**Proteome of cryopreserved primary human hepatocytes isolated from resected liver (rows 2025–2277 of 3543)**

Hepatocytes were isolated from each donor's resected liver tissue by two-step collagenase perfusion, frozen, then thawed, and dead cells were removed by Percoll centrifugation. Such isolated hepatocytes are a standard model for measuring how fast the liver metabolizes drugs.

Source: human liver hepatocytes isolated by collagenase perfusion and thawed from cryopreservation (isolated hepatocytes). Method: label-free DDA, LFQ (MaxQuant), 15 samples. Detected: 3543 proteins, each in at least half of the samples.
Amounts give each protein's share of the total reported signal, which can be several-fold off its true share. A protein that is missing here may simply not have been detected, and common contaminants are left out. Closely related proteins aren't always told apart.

| gene name | accession | protein | amount (ppm) | found in |
| --- | --- | --- | --- | --- |
| OXSR1 | O95747 | Serine/threonine-protein kinase OSR1 | 24 | 15/15 |
| NDUFS5 | O43920 | NADH dehydrogenase [ubiquinone] iron-sulfur protein 5 | 24 | 15/15 |
| BTF3L4 | Q96K17 | Transcription factor BTF3 homolog 4 | 24 | 15/15 |
| MTOR | P42345 | Serine/threonine-protein kinase mTOR | 24 | 15/15 |
| RAB13 | P51153 | Ras-related protein Rab-13 | 24 | 15/15 |
| LZIC | Q8WZA0 | Protein LZIC | 24 | 15/15 |
| PPP1CB | P62140 | Serine/threonine-protein phosphatase PP1-beta catalytic subunit | 24 | 15/15 |
| C9 | P02748 | Complement component C9 | 24 | 15/15 |
| RBM8A | Q9Y5S9 | RNA-binding protein 8A | 24 | 15/15 |
| PTRH2 | Q9Y3E5 | Peptidyl-tRNA hydrolase 2, mitochondrial | 24 | 15/15 |
| UFC1 | Q9Y3C8 | Ubiquitin-fold modifier-conjugating enzyme 1 | 23 | 15/15 |
| TXNDC12 | O95881 | Thioredoxin domain-containing protein 12 | 23 | 15/15 |
| IER3IP1 | Q9Y5U9 | Immediate early response 3-interacting protein 1 | 23 | 15/15 |
| SLC38A4 | Q969I6 | Sodium-coupled neutral amino acid transporter 4 | 23 | 15/15 |
| FKBP11 | Q9NYL4 | Peptidyl-prolyl cis-trans isomerase FKBP11 | 23 | 15/15 |
| SURF1 | Q15526 | Surfeit locus protein 1 | 23 | 15/15 |
| CREG1 | O75629 | Protein CREG1 | 23 | 14/15 |
| DNAJC7 | Q99615 | DnaJ homolog subfamily C member 7 | 23 | 15/15 |
| SYAP1 | Q96A49 | Synapse-associated protein 1 | 23 | 15/15 |
| FAM107B | Q9H098 | Protein FAM107B | 23 | 15/15 |
| PSMD10 | O75832 | 26S proteasome non-ATPase regulatory subunit 10 | 23 | 15/15 |
| IFITM3 | Q01628 | Interferon-induced transmembrane protein 3 | 23 | 14/15 |
| METAP2 | P50579 | Methionine aminopeptidase 2 | 23 | 15/15 |
| GLUD2 | P49448 | Glutamate dehydrogenase 2, mitochondrial | 23 | 15/15 |
| TPD52L1 | Q16890 | Tumor protein D53 | 23 | 15/15 |
| KRAS | P01116 | GTPase KRas | 23 | 15/15 |
| TGOLN2 | O43493 | Trans-Golgi network integral membrane protein 2 | 23 | 15/15 |
| CYBC1 | Q9BQA9 | Cytochrome b-245 chaperone 1 | 23 | 15/15 |
| LMNB2 | Q03252 | Lamin-B2 | 23 | 15/15 |
| SRSF10 | O75494 | Serine/arginine-rich splicing factor 10 | 23 | 15/15 |
| M6PR | P20645 | Cation-dependent mannose-6-phosphate receptor | 23 | 15/15 |
| CPQ | Q9Y646 | Carboxypeptidase Q | 23 | 15/15 |
| SLC35D1 | Q9NTN3 | Nucleotide sugar transporter SLC35D1 | 23 | 15/15 |
| SEC23B | Q15437 | Protein transport protein Sec23B | 23 | 15/15 |
| MYO1D | O94832 | Unconventional myosin-Id | 23 | 15/15 |
| PSPH | P78330 | Phosphoserine phosphatase | 23 | 15/15 |
| EIF3K | Q9UBQ5 | Eukaryotic translation initiation factor 3 subunit K | 23 | 15/15 |
| VPS25 | Q9BRG1 | Vacuolar protein-sorting-associated protein 25 | 23 | 15/15 |
| TIMM50 | Q3ZCQ8 | Mitochondrial import inner membrane translocase subunit TIM50 | 22 | 15/15 |
| ARMC1 | Q9NVT9 | Armadillo repeat-containing protein 1 | 22 | 15/15 |
| TRAPPC4 | Q9Y296 | Trafficking protein particle complex subunit 4 | 22 | 8/15 |
| ARFGAP2 | Q8N6H7 | ADP-ribosylation factor GTPase-activating protein 2 | 22 | 15/15 |
| PCNA | P12004 | Proliferating cell nuclear antigen | 22 | 15/15 |
| OSTF1 | Q92882 | Osteoclast-stimulating factor 1 | 22 | 15/15 |
| MAL2 | Q969L2 | Protein MAL2 | 22 | 13/15 |
| AARS2 | Q5JTZ9 | Alanine--tRNA ligase, mitochondrial | 22 | 15/15 |
| SLC39A11 | Q8N1S5 | Zinc transporter ZIP11 | 22 | 15/15 |
| COLGALT1 | Q8NBJ5 | Procollagen galactosyltransferase 1 | 22 | 15/15 |
| APPL2 | Q8NEU8 | DCC-interacting protein 13-beta | 22 | 14/15 |
| HTT | P42858 | Huntingtin | 22 | 14/15 |
| GOLGA2 | Q08379 | Golgin subfamily A member 2 | 22 | 15/15 |
| ABHD11 | Q8NFV4 | sn-1-specific diacylglycerol lipase ABHD11 | 22 | 15/15 |
| KDSR | Q06136 | 3-ketodihydrosphingosine reductase | 22 | 15/15 |
| CAPN5 | O15484 | Calpain-5 | 22 | 15/15 |
| PLIN1 | O60240 | Perilipin-1 | 22 | 15/15 |
| PURB | Q96QR8 | Transcriptional regulator protein Pur-beta | 22 | 15/15 |
| CDIPT | O14735 | CDP-diacylglycerol--inositol 3-phosphatidyltransferase | 22 | 15/15 |
| AKT2 | P31751 | RAC-beta serine/threonine-protein kinase | 22 | 15/15 |
| AGMO | Q6ZNB7 | Alkylglycerol monooxygenase | 22 | 15/15 |
| GFM2 | Q969S9 | Ribosome-releasing factor 2, mitochondrial | 22 | 13/15 |
| RAB32 | Q13637 | Ras-related protein Rab-32 | 22 | 15/15 |
| NUDT9 | Q9BW91 | ADP-ribose pyrophosphatase, mitochondrial | 22 | 15/15 |
| PNPT1 | Q8TCS8 | Polyribonucleotide nucleotidyltransferase 1, mitochondrial | 22 | 15/15 |
| GET3 | O43681 | ATPase GET3 | 22 | 15/15 |
| NDUFB6 | O95139 | NADH dehydrogenase [ubiquinone] 1 beta subcomplex subunit 6 | 22 | 15/15 |
| ANKRD35 | Q8N283 | Ankyrin repeat domain-containing protein 35 | 22 | 15/15 |
| OGFR | Q9NZT2 | Opioid growth factor receptor | 22 | 15/15 |
| IDNK | Q5T6J7 | Probable gluconokinase | 22 | 15/15 |
| CLPB | Q9H078 | Mitochondrial disaggregase | 22 | 15/15 |
| MRPL46 | Q9H2W6 | Large ribosomal subunit protein mL46 | 22 | 15/15 |
| MRPS34 | P82930 | Small ribosomal subunit protein mS34 | 22 | 15/15 |
| MT-ND1 | P03886 | NADH-ubiquinone oxidoreductase chain 1 | 21 | 14/15 |
| PSMF1 | Q92530 | Proteasome inhibitor PI31 subunit | 21 | 15/15 |
| CYP2J2 | P51589 | Cytochrome P450 2J2 | 21 | 15/15 |
| ACAD8 | Q9UKU7 | Isobutyryl-CoA dehydrogenase, mitochondrial | 21 | 15/15 |
| RAB5A | P20339 | Ras-related protein Rab-5A | 21 | 15/15 |
| PNKD | Q8N490 | Probable thioesterase PNKD | 21 | 15/15 |
| PLEKHA6 | Q9Y2H5 | Pleckstrin homology domain-containing family A member 6 | 21 | 15/15 |
| ACBD3 | Q9H3P7 | Golgi resident protein GCP60 | 21 | 15/15 |
| IAH1 | Q2TAA2 | Isoamyl acetate-hydrolyzing esterase 1 homolog | 21 | 15/15 |
| KLC4 | Q9NSK0 | Kinesin light chain 4 | 21 | 15/15 |
| ESPN | B1AK53 | Espin | 21 | 15/15 |
| RANBP2/RGPD5 | P49792 | E3 SUMO-protein ligase RanBP2 | 21 | 15/15 |
| PAFAH1B2 | P68402 | Platelet-activating factor acetylhydrolase IB subunit alpha2 | 21 | 15/15 |
| RNF213 | Q63HN8 | E3 ubiquitin-protein ligase RNF213 | 21 | 15/15 |
| CDC42BPB | Q9Y5S2 | Serine/threonine-protein kinase MRCK beta | 21 | 15/15 |
| UBA7 | P41226 | Ubiquitin-like modifier-activating enzyme 7 | 21 | 15/15 |
| NSUN2 | Q08J23 | RNA cytosine C(5)-methyltransferase NSUN2 | 21 | 15/15 |
| AHSA1 | O95433 | Activator of 90 kDa heat shock protein ATPase homolog 1 | 21 | 14/15 |
| FLAD1 | Q8NFF5 | FAD synthase | 21 | 15/15 |
| ADIRF | Q15847 | Adipogenesis regulatory factor | 21 | 15/15 |
| MAN2B1 | O00754 | Lysosomal alpha-mannosidase | 21 | 15/15 |
| SERPIND1 | P05546 | Heparin cofactor 2 | 21 | 15/15 |
| ARFGEF2 | Q9Y6D5 | Brefeldin A-inhibited guanine nucleotide-exchange protein 2 | 21 | 15/15 |
| DNAJC8 | O75937 | DnaJ homolog subfamily C member 8 | 21 | 15/15 |
| SPATA20 | Q8TB22 | Spermatogenesis-associated protein 20 | 21 | 15/15 |
| LIME1 | A0A087WT39 | Lck interacting transmembrane adaptor 1 | 20 | 15/15 |
| TLCD4 | Q96MV1 | TLC domain-containing protein 4 | 20 | 15/15 |
| COL6A3 | P12111 | Collagen alpha-3(VI) chain | 20 | 15/15 |
| RAPH1 | Q70E73 | Ras-associated and pleckstrin homology domains-containing protein 1 | 20 | 15/15 |
| ENOSF1 | Q7L5Y1 | Mitochondrial enolase superfamily member 1 | 20 | 15/15 |
| CD2AP | Q9Y5K6 | CD2-associated protein | 20 | 15/15 |
| UTRN | P46939 | Utrophin | 20 | 15/15 |
| SON | P18583 | Protein SON | 20 | 15/15 |
| MT1G | P13640 | Metallothionein-1G | 20 | 9/15 |
| SORBS3 | O60504 | Vinexin | 20 | 15/15 |
| IGFALS | P35858 | Insulin-like growth factor-binding protein complex acid labile subunit | 20 | 15/15 |
| SEPHS1 | P49903 | Selenide, water dikinase 1 | 20 | 15/15 |
| TAPT1 | Q6NXT6 | Transmembrane anterior posterior transformation protein 1 homolog | 20 | 15/15 |
| FUCA2 | Q9BTY2 | Plasma alpha-L-fucosidase | 20 | 14/15 |
| USP15 | Q9Y4E8 | Ubiquitin carboxyl-terminal hydrolase 15 | 20 | 15/15 |
| SH3BGRL3 | Q9H299 | SH3 domain-binding glutamic acid-rich-like protein 3 | 20 | 15/15 |
| ESYT2 | A0FGR8 | Extended synaptotagmin-2 | 20 | 15/15 |
| PNN | Q9H307 | Pinin | 20 | 15/15 |
| MRPL39 | Q9NYK5 | Large ribosomal subunit protein mL39 | 20 | 15/15 |
| ABCA8 | O94911 | ABC-type organic anion transporter ABCA8 | 20 | 15/15 |
| PTPN11 | Q06124 | Tyrosine-protein phosphatase non-receptor type 11 | 20 | 15/15 |
| PLXNB2 | O15031 | Plexin-B2 | 20 | 15/15 |
| CDC5L | Q99459 | Cell division cycle 5-like protein | 20 | 15/15 |
| AKR1B10 | O60218 | Aldo-keto reductase family 1 member B10 | 20 | 15/15 |
| USP47 | Q96K76 | Ubiquitin carboxyl-terminal hydrolase 47 | 20 | 15/15 |
| ZC3H15 | Q8WU90 | Zinc finger CCCH domain-containing protein 15 | 20 | 15/15 |
| PDCD5 | O14737 | Programmed cell death protein 5 | 20 | 15/15 |
| RAB3GAP2 | Q9H2M9 | Rab3 GTPase-activating protein non-catalytic subunit | 20 | 15/15 |
| HGH1 | Q9BTY7 | Protein HGH1 homolog | 20 | 15/15 |
| GTPBP4 | Q9BZE4 | GTP-binding protein 4 | 20 | 14/15 |
| RDH10 | Q8IZV5 | Retinol dehydrogenase 10 | 20 | 15/15 |
| TMEM214 | Q6NUQ4 | Transmembrane protein 214 | 20 | 15/15 |
| DLG1 | Q12959 | Disks large homolog 1 | 20 | 15/15 |
| TOMM5 | Q8N4H5 | Mitochondrial import receptor subunit TOM5 homolog | 20 | 15/15 |
| PLCG2 | P16885 | 1-phosphatidylinositol 4,5-bisphosphate phosphodiesterase gamma-2 | 20 | 13/15 |
| LIMS2 | Q7Z4I7 | LIM and senescent cell antigen-like-containing domain protein 2 | 20 | 15/15 |
| ELAC2 | Q9BQ52 | Zinc phosphodiesterase ELAC protein 2 | 20 | 12/15 |
| MAP7 | Q14244 | Ensconsin | 20 | 15/15 |
| LLGL2 | Q6P1M3 | LLGL scribble cell polarity complex component 2 | 20 | 15/15 |
| ADPRS | Q9NX46 | ADP-ribosylhydrolase ARH3 | 20 | 15/15 |
| MME | P08473 | Neprilysin | 20 | 15/15 |
| WASHC5 | Q12768 | WASH complex subunit 5 | 20 | 15/15 |
| MGAT1 | P26572 | Alpha-1,3-mannosyl-glycoprotein 2-beta-N-acetylglucosaminyltransferase | 20 | 15/15 |
| PLA2G12B | Q9BX93 | Group XIIB secretory phospholipase A2-like protein | 20 | 15/15 |
| GPR89A/GPR89B | B7ZAQ6 | Golgi pH regulator A | 19 | 15/15 |
| ABHD5 | Q8WTS1 | 1-acylglycerol-3-phosphate O-acyltransferase ABHD5 | 19 | 10/15 |
| EIF2B2 | P49770 | Translation initiation factor eIF2B subunit beta | 19 | 15/15 |
| ABHD15 | Q6UXT9 | Protein ABHD15 | 19 | 15/15 |
| F7 | P08709 | Coagulation factor VII | 19 | 14/15 |
| SF3A3 | Q12874 | Splicing factor 3A subunit 3 | 19 | 15/15 |
| ALCAM | Q13740 | CD166 antigen | 19 | 15/15 |
| IPO4 | Q8TEX9 | Importin-4 | 19 | 15/15 |
| LONP2 | Q86WA8 | Lon protease homolog 2, peroxisomal | 19 | 15/15 |
| NUBPL | Q8TB37 | Iron-sulfur cluster transfer protein NUBPL | 19 | 15/15 |
| SLC35A3 | Q9Y2D2 | UDP-N-acetylglucosamine transporter | 19 | 15/15 |
| SCAMP2 | O15127 | Secretory carrier-associated membrane protein 2 | 19 | 15/15 |
| SRI | P30626 | Sorcin | 19 | 15/15 |
| MON2 | Q7Z3U7 | Protein MON2 homolog | 19 | 15/15 |
| PIR | O00625 | Pirin | 19 | 14/15 |
| IST1 | P53990 | IST1 homolog | 19 | 15/15 |
| SLC26A1 | Q9H2B4 | Sulfate anion transporter 1 | 19 | 15/15 |
| ANP32E | Q9BTT0 | Acidic leucine-rich nuclear phosphoprotein 32 family member E | 19 | 15/15 |
| LANCL1 | O43813 | Glutathione S-transferase LANCL1 | 19 | 15/15 |
| CAMK1 | Q14012 | Calcium/calmodulin-dependent protein kinase type 1 | 19 | 15/15 |
| IGLC3 | P0DOY3 | Immunoglobulin lambda constant 3 | 19 | 15/15 |
| NUMA1 | Q14980 | Nuclear mitotic apparatus protein 1 | 19 | 15/15 |
| PEX3 | P56589 | Peroxisomal biogenesis factor 3 | 19 | 15/15 |
| EPN1 | Q9Y6I3 | Epsin-1 | 19 | 15/15 |
| YTHDF3 | Q7Z739 | YTH domain-containing family protein 3 | 19 | 15/15 |
| COPS3 | Q9UNS2 | COP9 signalosome complex subunit 3 | 19 | 15/15 |
| ISG15 | P05161 | Ubiquitin-like protein ISG15 | 18 | 15/15 |
| HSPH1 | Q92598 | Heat shock protein 105 kDa | 18 | 15/15 |
| LANCL2 | Q9NS86 | LanC-like protein 2 | 18 | 15/15 |
| TUBAL3 | A6NHL2 | Tubulin alpha chain-like 3 | 18 | 11/15 |
| NAA15 | Q9BXJ9 | N-alpha-acetyltransferase 15, NatA auxiliary subunit | 18 | 15/15 |
| CSNK2B | P67870 | Casein kinase II subunit beta | 18 | 14/15 |
| UBE2I | P63279 | SUMO-conjugating enzyme UBC9 | 18 | 15/15 |
| ACIN1 | Q9UKV3 | Apoptotic chromatin condensation inducer in the nucleus | 18 | 15/15 |
| RRAS2 | P62070 | Ras-related protein R-Ras2 | 18 | 15/15 |
| TOP1 | P11387 | DNA topoisomerase 1 | 18 | 15/15 |
| COPS7A | Q9UBW8 | COP9 signalosome complex subunit 7a | 18 | 15/15 |
| NUBP2 | Q9Y5Y2 | Cytosolic Fe-S cluster assembly factor NUBP2 | 18 | 15/15 |
| LAD1 | O00515 | Ladinin-1 | 18 | 15/15 |
| S100A8 | P05109 | Protein S100-A8 | 18 | 15/15 |
| ORMDL3 | Q8N138 | ORM1-like protein 3 | 18 | 15/15 |
| TBC1D9B | Q66K14 | TBC1 domain family member 9B | 18 | 15/15 |
| EPS15 | P42566 | Epidermal growth factor receptor substrate 15 | 18 | 15/15 |
| XPOT | O43592 | Exportin-T | 18 | 15/15 |
| PPP6C | O00743 | Serine/threonine-protein phosphatase 6 catalytic subunit | 18 | 15/15 |
| CD82 | P27701 | CD82 antigen | 18 | 15/15 |
| EDEM3 | Q9BZQ6 | ER degradation-enhancing alpha-mannosidase-like protein 3 | 18 | 14/15 |
| GAS2 | O43903 | Growth arrest-specific protein 2 | 18 | 15/15 |
| CCDC22 | O60826 | Coiled-coil domain-containing protein 22 | 18 | 15/15 |
| GALNS | P34059 | N-acetylgalactosamine-6-sulfatase | 18 | 15/15 |
| ATP11C | Q8NB49 | Phospholipid-transporting ATPase IG | 18 | 15/15 |
| BRCC3 | P46736 | Lys-63-specific deubiquitinase BRCC36 | 18 | 15/15 |
| ALG6 | Q9Y672 | Dolichyl pyrophosphate Man9GlcNAc2 alpha-1,3-glucosyltransferase | 18 | 15/15 |
| ARMC10 | Q8N2F6 | Armadillo repeat-containing protein 10 | 18 | 15/15 |
| TMA7 | Q9Y2S6 | Translation machinery-associated protein 7 | 18 | 14/15 |
| ERC1 | Q8IUD2 | ELKS/Rab6-interacting/CAST family member 1 | 18 | 15/15 |
| DGLUCY | Q7Z3D6 | D-glutamate cyclase, mitochondrial | 18 | 13/15 |
| PRKCA | P17252 | Protein kinase C alpha type | 18 | 15/15 |
| CUL1 | Q13616 | Cullin-1 | 18 | 15/15 |
| RABL3 | Q5HYI8 | Rab-like protein 3 | 18 | 15/15 |
| EIF2B1 | Q14232 | Translation initiation factor eIF2B subunit alpha | 18 | 15/15 |
| PML | P29590 | Protein PML | 18 | 15/15 |
| MRPL19 | P49406 | Large ribosomal subunit protein bL19m | 18 | 15/15 |
| SDF4 | Q9BRK5 | 45 kDa calcium-binding protein | 18 | 15/15 |
| CTSC | P53634 | Dipeptidyl peptidase 1 | 18 | 15/15 |
| SDC1 | P18827 | Syndecan-1 | 17 | 15/15 |
| FAM136A | Q96C01 | Protein FAM136A | 17 | 15/15 |
| NAGA | P17050 | Alpha-N-acetylgalactosaminidase | 17 | 15/15 |
| LARP1 | Q6PKG0 | La-related protein 1 | 17 | 15/15 |
| TNS1 | Q9HBL0 | Tensin-1 | 17 | 15/15 |
| ITSN1 | Q15811 | Intersectin-1 | 17 | 15/15 |
| DTX3L | Q8TDB6 | E3 ubiquitin-protein ligase DTX3L | 17 | 15/15 |
| SRSF9 | Q13242 | Serine/arginine-rich splicing factor 9 | 17 | 15/15 |
| NADSYN1 | Q6IA69 | Glutamine-dependent NAD(+) synthetase | 17 | 15/15 |
| C5 | P01031 | Complement C5 | 17 | 15/15 |
| OSGEP | Q9NPF4 | tRNA N6-adenosine threonylcarbamoyltransferase | 17 | 15/15 |
| TCEA1 | P23193 | Transcription elongation factor A protein 1 | 17 | 15/15 |
| NIF3L1 | Q9GZT8 | NIF3-like protein 1 | 17 | 15/15 |
| DPAGT1 | Q9H3H5 | UDP-N-acetylglucosamine--dolichyl-phosphate N-acetylglucosaminephosphotransferase | 17 | 15/15 |
| FAM98A | Q8NCA5 | Protein FAM98A | 17 | 15/15 |
| TMEM135 | Q86UB9 | Transmembrane protein 135 | 17 | 15/15 |
| KYAT1 | Q16773 | Kynurenine--oxoglutarate transaminase 1 | 17 | 15/15 |
| PDE12 | Q6L8Q7 | 2',5'-phosphodiesterase 12 | 17 | 15/15 |
| NAPG | Q99747 | Gamma-soluble NSF attachment protein | 17 | 15/15 |
| COA6 | Q5JTJ3 | Cytochrome c oxidase assembly factor 6 homolog | 17 | 15/15 |
| LAMB2 | P55268 | Laminin subunit beta-2 | 17 | 15/15 |
| UCHL5 | Q9Y5K5 | Ubiquitin carboxyl-terminal hydrolase isozyme L5 | 17 | 15/15 |
| GNPAT | O15228 | Dihydroxyacetone phosphate acyltransferase | 17 | 14/15 |
| GPX2 | P18283 | Glutathione peroxidase 2 | 17 | 15/15 |
| NUP93 | Q8N1F7 | Nuclear pore complex protein Nup93 | 17 | 15/15 |
| CLIP1 | P30622 | CAP-Gly domain-containing linker protein 1 | 17 | 15/15 |
| MSRB2 | Q9Y3D2 | Methionine-R-sulfoxide reductase B2, mitochondrial | 17 | 15/15 |
| SNU13 | P55769 | NHP2-like protein 1 | 17 | 15/15 |
| ARL3 | P36405 | ADP-ribosylation factor-like protein 3 | 17 | 15/15 |
| SUMO2 | P61956 | Small ubiquitin-related modifier 2 | 17 | 8/15 |
| NMRK1 | Q9NWW6 | Nicotinamide riboside kinase 1 | 17 | 15/15 |
| HYI | Q5T013 | Putative hydroxypyruvate isomerase | 17 | 15/15 |
| LARS2 | Q15031 | Leucine--tRNA ligase, mitochondrial | 17 | 15/15 |
| SNRPF | P62306 | Small nuclear ribonucleoprotein F | 17 | 15/15 |
| S100A13 | Q99584 | Protein S100-A13 | 17 | 15/15 |
| PLGRKT | Q9HBL7 | Plasminogen receptor (KT) | 17 | 15/15 |
| ZFYVE19 | Q96K21 | Abscission/NoCut checkpoint regulator | 17 | 12/15 |
| MLXIPL | Q9NP71 | Carbohydrate-responsive element-binding protein | 17 | 15/15 |
| ATPAF1 | Q5TC12 | ATP synthase mitochondrial F1 complex assembly factor 1 | 17 | 15/15 |
| CHCHD2/CHCHD2P9 | Q9Y6H1 | Coiled-coil-helix-coiled-coil-helix domain-containing protein 2 | 17 | 15/15 |
| SLC39A14 | Q15043 | Metal cation symporter ZIP14 | 17 | 15/15 |
| HBS1L | Q9Y450 | HBS1-like protein | 17 | 15/15 |
| ANXA9 | O76027 | Annexin A9 | 17 | 15/15 |
| PAFAH2 | Q99487 | Platelet-activating factor acetylhydrolase 2, cytoplasmic | 17 | 15/15 |
| FAAH | O00519 | Fatty-acid amide hydrolase 1 | 16 | 15/15 |
| RBM10 | P98175 | RNA-binding protein 10 | 16 | 15/15 |
| PBXIP1 | Q96AQ6 | Pre-B-cell leukemia transcription factor-interacting protein 1 | 16 | 15/15 |
| PEX16 | Q9Y5Y5 | Peroxisomal membrane protein PEX16 | 16 | 15/15 |